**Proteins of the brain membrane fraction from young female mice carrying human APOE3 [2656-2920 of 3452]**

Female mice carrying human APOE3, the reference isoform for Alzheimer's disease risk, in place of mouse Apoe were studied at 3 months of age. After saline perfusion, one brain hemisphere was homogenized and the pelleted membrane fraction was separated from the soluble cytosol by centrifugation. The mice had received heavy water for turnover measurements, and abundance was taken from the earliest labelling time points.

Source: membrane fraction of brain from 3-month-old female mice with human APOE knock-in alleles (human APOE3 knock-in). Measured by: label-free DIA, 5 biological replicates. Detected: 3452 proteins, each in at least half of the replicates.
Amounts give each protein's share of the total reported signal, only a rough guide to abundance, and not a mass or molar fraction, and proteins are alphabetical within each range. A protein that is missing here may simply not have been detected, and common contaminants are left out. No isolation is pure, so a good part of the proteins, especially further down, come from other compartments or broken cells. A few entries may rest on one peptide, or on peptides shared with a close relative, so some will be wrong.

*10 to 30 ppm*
Abcd2 [Q61285]; Abcf1 [Q6P542]; Acaca [Q5SWU9]; Acss1 [Q99NB1]; Adcy2 [Q80TL1]; Adcy8 [P97490]; Adgra1 [Q8C4G9]; Adgrg1 [Q8K209]; Adissp [Q9D1K7]; Adk [P55264]; Agfg2 [Q80WC7]; Aimp2 [Q8R010]; Aip [O08915]; Als2 [Q920R0].
Apc [Q61315]; Apod [P51910]; Arc [Q9WV31]; Arfgap3 [Q9D8S3]; Atl3 [Q91YH5]; Atp13a1 [Q9EPE9]; Babam1 [Q3UI43]; Babam2 [Q8K3W0]; Baiap3 [Q80TT2]; Bltp1 [A2AAE1]; Blvra [Q9CY64]; Bmpr2 [O35607]; Brca2 [P97929]; Bri3bp [Q8BXV2].
Brinp2 [Q6DFY8]; Btf3 [Q64152]; Cacna1b [O55017]; Calcoco1 [Q8CGU1]; Camk1 [Q91YS8]; Camkk1 [Q8VBY2]; Camsap2 [Q8C1B1]; Cars1 [Q9ER72]; Cbarp [Q66L44]; Ccar1 [Q8CH18]; Ccdc51 [Q3URS9]; Ccdc6 [D3YZP9]; Ccdc88a [Q5SNZ0]; Cdh10 [P70408].
Cfap36 [Q8C6E0]; Chrm1 [P12657]; Cldn11 [Q60771]; Clec4g [Q8BNX1]; Cnot1 [Q6ZQ08]; Cntnap4 [Q99P47]; Col1a2 [Q01149]; Copg1 [Q9QZE5]; Coq5 [Q9CXI0]; Coq8a [Q60936]; Cox15 [Q8BJ03]; Crtc1 [Q68ED7]; Cryz [P47199]; Cryzl1 [Q921W4].
Csnk1e [Q9JMK2]; Cul1 [Q9WTX6]; Cul4b [A2A432]; Cygb [Q9CX80]; Ddah2 [Q99LD8]; Dmwd [Q08274]; Dnaja4 [Q9JMC3]; Doc2a [Q7TNF0]; Dock4 [P59764]; Dpp3 [Q99KK7]; Dpp9 [Q8BVG4]; Drg2 [Q9QXB9]; Ecpas [Q6PDI5]; Edf1 [Q9JMG1].
Eea1 [Q8BL66]; Efnb2 [P52800]; Ehbp1 [Q69ZW3]; Eif3e [P60229]; Eif3k [Q9DBZ5]; Eif6 [O55135]; Eps8 [Q08509]; Espl1 [P60330]; Extl2 [Q9ES89]; Fam210a [Q8BGY7]; Fam234b [Q8BYI8]; Fhl1 [P97447]; Flnb [Q80X90]; Fn3k [Q9ER35].
Fnbp1 [Q80TY0]; Frmd4a [Q8BIE6]; Fyttd1 [Q91Z49]; Gabarapl1 [Q8R3R8]; Gart [Q64737]; Gcn1 [E9PVA8]; Gga3 [Q8BMI3]; Gh1 [P06880]; Gjc3 [Q921C1]; Gnb3 [Q61011]; Gnpda2 [Q9CRC9]; Gorasp2 [Q99JX3]; Grid1 [Q61627]; Grik2 [P39087].
Grm4 [Q68EF4]; Gyg1 [Q9R062]; Hapln1 [Q9QUP5]; Hcfc1 [Q61191]; Herc4 [Q6PAV2]; Hmgb2 [P30681]; Hmgb3 [O54879]; Hnrnpul1 [Q8VDM6]; Icmt [Q9EQK7]; Il1rapl1 [P59823]; Irgm1 [Q60766]; Itgam [P05555]; Itih5 [Q8BJD1]; Kars1 [Q99MN1].
Kazn [Q69ZS8]; Kcnip4 [Q6PHZ8]; Kcnj3 [P63250]; Kctd8 [Q50H33]; Klhl22 [Q99JN2]; Kpna6 [O35345]; Lama2 [Q60675]; Lama4 [P97927]; Lamp5 [Q9D387]; Lamtor2 [Q9JHS3]; Lbr [Q3U9G9]; Lin7b [O88951]; Lmbrd2 [Q8C561]; Lnpep [Q8C129].
Lrrc47 [Q505F5]; Lrrc4c [Q8C031]; Lrrc8c [Q8R502]; Lrrfip1 [Q3UZ39]; Lrrtm2 [Q8BGA3]; Lsm2 [O35900]; Luc7l2 [Q7TNC4]; Map3k5 [O35099]; Map4k4 [P97820]; Mark4 [Q8CIP4]; Mars1 [Q68FL6]; Mavs [Q8VCF0]; Mcts1 [Q9DB27]; Mdga2 [P60755].
Mesd [Q9ERE7]; Mif [P34884]; Mmab [Q9D273]; Mpi [Q924M7]; Mrpl49 [Q9CQ40]; Mrpl55 [Q9CZ83]; Mydgf [Q9CPT4]; Nav1 [Q8CH77]; Ndufaf1 [Q9CWX2]; Nhsl2 [B1AXH1]; Nipsnap3b [Q9CQE1]; Nit1 [Q8VDK1]; Nolc1 [E9Q5C9]; Ntng1 [Q8R4G0].
Ntng2 [Q8R4F1]; Nup85 [Q8R480]; Olfm3 [P63056]; Osbpl10 [S4R1M9]; Oxsr1 [Q6P9R2]; Pacs2 [Q3V3Q7]; Pard3 [Q99NH2]; Parp1 [P11103]; Parva [Q9EPC1]; Pcsk1n [Q9QXV0]; Pdcd5 [P56812]; Pde1a [Q61481]; Pex5 [O09012]; Pgm3 [Q9CYR6].
Phaf1 [Q922R1]; Pik3c3 [Q6PF93]; Pitpnm3 [Q3UHE1]; Pitrm1 [Q8K411]; Plaa [P27612]; Plcxd3 [Q8BLJ3]; Plekhb1 [Q9QYE9]; Plin3 [Q9DBG5]; Plpp6 [Q9D4F2]; Plppr3 [Q7TPB0]; Pls1 [Q3V0K9]; Plscr3 [Q9JIZ9]; Plxna2 [P70207]; Pmch [P56942].
Pmm1 [O35621]; Ppif [Q99KR7]; Ppp1r13b [Q62415]; Ppp6c [Q9CQR6]; Ppp6r2 [Q8R3Q2]; Prkag2 [Q91WG5]; Prrc2c [Q3TLH4]; Psmb7 [P70195]; Psmd13 [Q9WVJ2]; Psmd8 [Q9CX56]; Ptms [Q9D0J8]; Ptpn11 [P35235]; Q3UE31 (Uncharacterized protein KIAA0930 homolog); Qki [Q9QYS9].
Rab9a [Q9R0M6]; Rabl6 [Q5U3K5]; Rad23b [P54728]; Ralgapa1 [Q6GYP7]; Rbm10 [Q99KG3]; Rhoc [Q62159]; Ric8a [Q3TIR3]; Rnf170 [Q8CBG9]; Rps5 [P97461]; Rundc3a [O08576]; Sar1b [Q9CQC9]; Sco1 [Q5SUC9]; Sdc3 [Q64519]; Sdc4 [O35988].
Sec14l2 [Q99J08]; Sec61a2 [Q9JLR1]; Seh1l [Q8R2U0]; Sgpl1 [Q8R0X7]; Slc12a9 [Q99MR3]; Slc18a2 [Q8BRU6]; Slc25a32 [Q8BMG8]; Slc25a40 [Q8BGP6]; Slc4a1 [P04919]; Smarca4 [Q3TKT4]; Smarce1 [O54941]; Smu1 [Q3UKJ7]; Snrpf [P62307]; Snw1 [Q9CSN1].
Son [Q9QX47]; Sorcs2 [Q9EPR5]; Spag9 [Q58A65]; Srm [Q64674]; Stt3a [P46978]; Sv2c [Q69ZS6]; Syt17 [Q920M7]; Taco1 [Q8K0Z7]; Taok2 [Q6ZQ29]; Tbc1d9b [Q5SVR0]; Tbrg4 [Q91YM4]; Tcerg1 [Q8CGF7]; Tesc [Q9JKL5]; Thop1 [Q8C1A5].
Tial1 [P70318]; Tiprl [Q8BH58]; Tm9sf4 [Q8BH24]; Tmcc2 [Q80W04]; Tmem222 [Q8BVA2]; Tmsb4x [P20065]; Tnks1bp1 [P58871]; Trappc2l [Q9JME7]; Trappc4 [Q9ES56]; Trappc9 [Q3U0M1]; Tsc1 [Q9EP53]; Ttc1 [Q91Z38]; Ttc19 [Q8CC21]; Txndc5 [Q91W90].
U2af1 [Q9D883]; Uba5 [Q8VE47]; Ubtf [P25976]; Usp30 [Q3UN04]; Vipas39 [Q8BGQ1]; Vps28 [Q9D1C8]; Vps33a [Q9D2N9]; Vwa1 [Q8R2Z5]; Wdfy3 [Q6VNB8]; Wdr5 [P61965]; Xkr7 [Q5GH64]; Yif1b [Q9CX30]; Znf326 [O88291].